Nicotinamide/nicotinic acid mononucleotide adenylyltransferase 1 (NMA1), Saccharomyces cerevisiae

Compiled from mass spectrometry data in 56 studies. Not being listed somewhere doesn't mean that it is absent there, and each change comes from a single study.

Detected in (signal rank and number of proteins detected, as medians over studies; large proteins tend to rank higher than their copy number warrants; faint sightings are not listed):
  cultured cells — no. 1500 of 3600 (52 studies, middle half 1200 to 1900)

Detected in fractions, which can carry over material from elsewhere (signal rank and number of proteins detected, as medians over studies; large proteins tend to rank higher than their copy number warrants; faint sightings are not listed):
  cultured cells, 78,000 g pellet — no. 740 of 2800 (1 study)
  cultured cells, nucleus — no. 850 of 3400 (1 study)
  cultured cells, 24,000 g pellet — no. 900 of 3400 (1 study)

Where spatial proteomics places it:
  cytosol — yeast cells

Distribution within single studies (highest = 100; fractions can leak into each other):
  fractions of cultured cells: ER membranes, Rtn1 immunoisolation 100, crude membranes 52, whole 51, carbonate-washed membranes 26

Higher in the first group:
  46 °C for 30 min vs 25 °C, in soluble fraction of Saccharomyces cerevisiae cultures: 4.6× (n=3)
  Hsf1 depletion with Msn2/Msn4 deletion vs wild type, at 42 °C for 60 min, in Saccharomyces cerevisiae cells: 1.6× (n=3)
  2 h recovery vs YPE growth, wild type, in Saccharomyces cerevisiae cells: 1.5× (n=3)

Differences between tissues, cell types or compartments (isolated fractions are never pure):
  pellet vs supernatant fraction, unstressed, in high-speed sedimentation fractions of cross-linked lysate of Saccharomyces cerevisiae cells expressing Myc-tagged Tpk3: 2.2× higher (n=3)
  Elo3-isolated ER membranes vs whole cell lysate, in Saccharomyces cerevisiae cells expressing Elo3 bait grown in SCD complete medium: 1.8× lower (n=3)
  Rtn1-isolated ER membranes vs whole cell lysate, in Saccharomyces cerevisiae cells expressing Rtn1 bait grown in SCD complete medium: 1.8× lower (n=3)

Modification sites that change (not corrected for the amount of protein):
  S111 phosphorylation (Q06178): starvation vs exponential growth, in Saccharomyces cerevisiae BY4741 cells: 5.8× lower (n=2)
  S113 phosphorylation (Q06178): starvation vs exponential growth, in Saccharomyces cerevisiae BY4741 cells: 7.1× higher (n=2)
  S113 and/or S117 phosphorylation (Q06178): 8 days of starvation vs exponential growth, both untreated, in Saccharomyces cerevisiae cells grown in SD medium: quantified only in day 8 untreated (n=3)
  S117 phosphorylation (Q06178): starvation vs exponential growth, in Saccharomyces cerevisiae BY4741 cells: 13× higher (n=2)